## Mycolicibacterium smegmatis Inorganic pyrophosphatase (ppa)

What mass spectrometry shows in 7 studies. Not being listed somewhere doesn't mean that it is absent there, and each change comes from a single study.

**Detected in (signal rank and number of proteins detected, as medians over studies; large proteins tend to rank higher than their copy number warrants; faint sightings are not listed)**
  cultured cells | no. 440 of 3200 (6 studies, 100 to 970)

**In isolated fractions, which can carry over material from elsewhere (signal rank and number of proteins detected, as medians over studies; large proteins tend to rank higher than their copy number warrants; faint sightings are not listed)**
  cultured cells, ribosomes | no. 550 of 3100 (1 study)
  cultured cells, soluble fraction | no. 420 of 1600 (1 study)